Title: ZEAMMB73_Zm00001d032224 Dihydrolipoamide acetyltransferase component of pyruvate dehydrogenase complex in Zea mays [A0A1D6KPB2]

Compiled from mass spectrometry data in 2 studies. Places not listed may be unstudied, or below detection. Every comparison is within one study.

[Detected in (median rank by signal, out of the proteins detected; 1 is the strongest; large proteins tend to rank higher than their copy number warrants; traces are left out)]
leaf  no. 820 of 1500 (1 study)
embryo  no. 990 of 1700 (1 study)

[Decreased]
leaves of popcorn maize seedlings of the osmotic-sensitive inbred line 1877-3; PEG osmotic stress vs control in sensitive line: 1.7× (n=3)